**PGGT1B, Geranylgeranyl transferase type-1 subunit beta, Equus caballus [A0A9L0SPP4]**

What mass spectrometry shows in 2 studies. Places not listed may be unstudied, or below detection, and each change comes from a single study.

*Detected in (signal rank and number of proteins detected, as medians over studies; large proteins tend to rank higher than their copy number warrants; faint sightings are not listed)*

  right atrium	rank 1600 of 3000 (1 study)
  left ventricle	rank 1600 of 2700 (1 study)
  superficial digital flexor tendon	rank 2100 of 4600 (1 study)
  common digital extensor tendon	rank 2000 of 3800 (1 study)
  left atrium	rank 1800 of 3100 (1 study)
  deep digital flexor tendon	rank 2100 of 3900 (1 study)